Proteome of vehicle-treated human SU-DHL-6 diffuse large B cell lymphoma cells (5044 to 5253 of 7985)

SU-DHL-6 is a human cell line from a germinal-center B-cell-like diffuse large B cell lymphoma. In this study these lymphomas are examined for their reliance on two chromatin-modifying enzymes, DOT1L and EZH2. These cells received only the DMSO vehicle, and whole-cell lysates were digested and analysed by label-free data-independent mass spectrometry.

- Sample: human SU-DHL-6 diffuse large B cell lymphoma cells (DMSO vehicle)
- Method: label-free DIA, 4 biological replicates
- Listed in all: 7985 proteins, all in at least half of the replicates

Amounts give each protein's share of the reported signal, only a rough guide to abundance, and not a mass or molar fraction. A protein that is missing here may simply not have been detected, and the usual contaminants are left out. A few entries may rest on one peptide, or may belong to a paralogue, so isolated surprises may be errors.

| gene | abundance (ppm) | found in |
| --- | --- | --- |
| EYA3 | 8.4 | 4/4 |
| PPM1L | 8.4 | 4/4 |
| UTP23 | 8.4 | 4/4 |
| DNAJB14 | 8.4 | 4/4 |
| FBXO38 | 8.4 | 4/4 |
| MGA | 8.4 | 4/4 |
| ULK3 | 8.4 | 4/4 |
| GPT2 | 8.4 | 4/4 |
| NUDT4B | 8.4 | 4/4 |
| MEX3D | 8.4 | 4/4 |
| SPATS2 | 8.4 | 4/4 |
| TRIOBP | 8.4 | 4/4 |
| TRIM26 | 8.4 | 4/4 |
| ZNF581 | 8.4 | 4/4 |
| OSBPL3 | 8.4 | 4/4 |
| SASS6 | 8.4 | 4/4 |
| HYCC1 | 8.4 | 4/4 |
| WDR7 | 8.3 | 4/4 |
| PHC2 | 8.3 | 4/4 |
| ITPRIP | 8.3 | 4/4 |
| ABCB8 | 8.3 | 4/4 |
| ZNF292 | 8.3 | 4/4 |
| C17orf78 | 8.3 | 4/4 |
| STAMBPL1 | 8.3 | 4/4 |
| INTS2 | 8.3 | 4/4 |
| GAB1 | 8.3 | 4/4 |
| BPGM | 8.3 | 4/4 |
| RAD9A | 8.3 | 4/4 |
| SYNJ1 | 8.3 | 4/4 |
| SLC16A10 | 8.3 | 4/4 |
| C7orf25 | 8.3 | 4/4 |
| NFKB2 | 8.3 | 4/4 |
| SAC3D1 | 8.3 | 4/4 |
| MLKL | 8.3 | 4/4 |
| AAK1 | 8.3 | 4/4 |
| ZNF217 | 8.3 | 4/4 |
| ZNF451 | 8.2 | 4/4 |
| SLC35F2 | 8.2 | 4/4 |
| FASTKD3 | 8.2 | 4/4 |
| ELMO2 | 8.2 | 4/4 |
| AS3MT | 8.2 | 4/4 |
| FANCA | 8.2 | 4/4 |
| EPB41L5 | 8.2 | 4/4 |
| METTL26 | 8.2 | 4/4 |
| SRSF11 | 8.2 | 4/4 |
| PTPRE | 8.2 | 4/4 |
| BORCS5 | 8.2 | 4/4 |
| VIPAS39 | 8.2 | 4/4 |
| PPOX | 8.2 | 4/4 |
| GDPGP1 | 8.2 | 4/4 |
| MKRN2 | 8.2 | 4/4 |
| TUT7 | 8.2 | 4/4 |
| RB1CC1 | 8.1 | 4/4 |
| DICER1 | 8.1 | 4/4 |
| ECT2 | 8.1 | 4/4 |
| NUDT4 | 8.1 | 4/4 |
| SLC25A46 | 8.1 | 4/4 |
| PPP3CB | 8.1 | 4/4 |
| IL1RAP | 8.1 | 4/4 |
| POFUT1 | 8.1 | 4/4 |
| NENF | 8.1 | 4/4 |
| RAD51 | 8.1 | 4/4 |
| KDM4A | 8.1 | 4/4 |
| YIF1B | 8.1 | 4/4 |
| MAP7 | 8.1 | 3/4 |
| NAA38 | 8.1 | 4/4 |
| TCAF1 | 8.1 | 4/4 |
| SMG7 | 8.1 | 4/4 |
| ALG2 | 8.1 | 4/4 |
| RPTOR | 8.1 | 4/4 |
| SLC26A6 | 8.1 | 3/4 |
| GFOD1 | 8 | 4/4 |
| TRIM4 | 8 | 4/4 |
| JMJD6 | 8 | 4/4 |
| NFXL1 | 8 | 4/4 |
| GLE1 | 8 | 4/4 |
| ARID4B | 8 | 4/4 |
| WEE1 | 8 | 4/4 |
| KATNB1 | 8 | 4/4 |
| ARVCF | 8 | 4/4 |
| NDUFAB1 | 8 | 4/4 |
| CIRBP-AS1 | 8 | 4/4 |
| PRMT7 | 8 | 4/4 |
| CLYBL | 8 | 4/4 |
| OTUD4 | 8 | 4/4 |
| DMAC2L | 8 | 4/4 |
| CHST2 | 8 | 4/4 |
| MIS18A | 8 | 4/4 |
| EXTL2 | 8 | 4/4 |
| PCCA | 8 | 4/4 |
| HSD17B8 | 8 | 4/4 |
| CRTC1 | 8 | 4/4 |
| ORMDL1 | 8 | 4/4 |
| GON4L | 7.9 | 4/4 |
| ZFAND6 | 7.9 | 4/4 |
| RWDD4 | 7.9 | 4/4 |
| SLC17A5 | 7.9 | 4/4 |
| LDLRAP1 | 7.9 | 4/4 |
| RHOC | 7.9 | 4/4 |
| SDHAF2 | 7.9 | 4/4 |
| TFCP2 | 7.9 | 4/4 |
| GCNT1 | 7.9 | 4/4 |
| RAD54L2 | 7.9 | 4/4 |
| MFSD1 | 7.9 | 4/4 |
| BRF1 | 7.9 | 4/4 |
| DDX60 | 7.9 | 4/4 |
| DPH2 | 7.9 | 4/4 |
| FCHSD2 | 7.9 | 4/4 |
| PHYHD1 | 7.9 | 4/4 |
| SMIM8 | 7.9 | 4/4 |
| TRIP4 | 7.9 | 4/4 |
| RPP40 | 7.9 | 4/4 |
| DNAJC1 | 7.9 | 4/4 |
| PSRC1 | 7.8 | 4/4 |
| DNAJB2 | 7.8 | 4/4 |
| HIKESHI | 7.8 | 4/4 |
| MDK | 7.8 | 4/4 |
| SSH2 | 7.8 | 4/4 |
| YTHDC2 | 7.8 | 4/4 |
| SPECC1L | 7.8 | 4/4 |
| CPSF4 | 7.8 | 4/4 |
| MORC3 | 7.8 | 4/4 |
| TBC1D10A | 7.8 | 4/4 |
| UCK1 | 7.8 | 4/4 |
| YAF2 | 7.8 | 4/4 |
| GLIPR2 | 7.8 | 4/4 |
| SLMAP | 7.8 | 4/4 |
| MCM3AP | 7.7 | 4/4 |
| MTRES1 | 7.7 | 4/4 |
| FAM210A | 7.7 | 4/4 |
| LRRK1 | 7.7 | 4/4 |
| ASAP1 | 7.7 | 4/4 |
| TIMM22 | 7.7 | 4/4 |
| BMI1 | 7.7 | 4/4 |
| PEX5 | 7.7 | 4/4 |
| APTX | 7.7 | 4/4 |
| ITPK1 | 7.7 | 4/4 |
| MFSD14B | 7.7 | 4/4 |
| ING3 | 7.7 | 4/4 |
| ZNFX1 | 7.7 | 4/4 |
| ARHGAP23 | 7.7 | 4/4 |
| SELENOS | 7.7 | 4/4 |
| RPAP2 | 7.7 | 4/4 |
| MBD4 | 7.7 | 4/4 |
| REEP4 | 7.7 | 4/4 |
| ANKS1A | 7.7 | 4/4 |
| RANBP10 | 7.7 | 4/4 |
| TBC1D1 | 7.6 | 4/4 |
| CIZ1 | 7.6 | 4/4 |
| TIMP1 | 7.6 | 4/4 |
| ARID1B | 7.6 | 4/4 |
| TMX4 | 7.6 | 4/4 |
| BLK | 7.6 | 4/4 |
| USP33 | 7.6 | 4/4 |
| WIPI2 | 7.6 | 4/4 |
| TAF2 | 7.6 | 4/4 |
| CNOT8 | 7.6 | 4/4 |
| HDAC4 | 7.6 | 4/4 |
| HLA-DMB | 7.6 | 4/4 |
| GBP7 | 7.6 | 4/4 |
| RABGAP1L | 7.6 | 4/4 |
| TGFBR1 | 7.6 | 4/4 |
| TBXA2R | 7.6 | 4/4 |
| KANSL1 | 7.6 | 4/4 |
| MCL1 | 7.6 | 4/4 |
| AURKAIP1 | 7.5 | 4/4 |
| PCBD2 | 7.5 | 4/4 |
| PPP1R12C | 7.5 | 4/4 |
| SLC12A4 | 7.5 | 4/4 |
| RIOK3 | 7.5 | 4/4 |
| TAOK2 | 7.5 | 4/4 |
| ALDH1A2 | 7.5 | 4/4 |
| TSTD1 | 7.5 | 3/4 |
| CHST14 | 7.5 | 4/4 |
| POC1A | 7.5 | 4/4 |
| EAF1 | 7.5 | 4/4 |
| NACA4P | 7.5 | 4/4 |
| NSD1 | 7.5 | 4/4 |
| ATR | 7.5 | 4/4 |
| MOSPD2 | 7.4 | 4/4 |
| ADARB1 | 7.4 | 4/4 |
| MND1 | 7.4 | 4/4 |
| MYO1G | 7.4 | 4/4 |
| GMEB1 | 7.4 | 4/4 |
| C1orf122 | 7.4 | 4/4 |
| TSPAN13 | 7.4 | 4/4 |
| SEPHS2 | 7.4 | 4/4 |
| PEX1 | 7.4 | 4/4 |
| COG7 | 7.4 | 4/4 |
| FNDC3A | 7.4 | 4/4 |
| XIAP | 7.4 | 4/4 |
| PAN3 | 7.4 | 4/4 |
| ANKRD46 | 7.4 | 4/4 |
| NXT1 | 7.4 | 4/4 |
| KIF18B | 7.3 | 4/4 |
| HPF1 | 7.3 | 4/4 |
| PFDN4 | 7.3 | 4/4 |
| GHDC | 7.3 | 4/4 |
| CA2 | 7.3 | 4/4 |
| OXNAD1 | 7.3 | 4/4 |
| SLC25A17 | 7.3 | 4/4 |
| PDSS2 | 7.3 | 4/4 |
| PRPF18 | 7.3 | 4/4 |
| RCCD1 | 7.3 | 4/4 |
| ZFP1 | 7.3 | 4/4 |
| NME4 | 7.3 | 4/4 |
| HEBP2 | 7.3 | 4/4 |
| NBR1 | 7.3 | 4/4 |
| RALGAPB | 7.3 | 4/4 |
| PPM1E | 7.3 | 4/4 |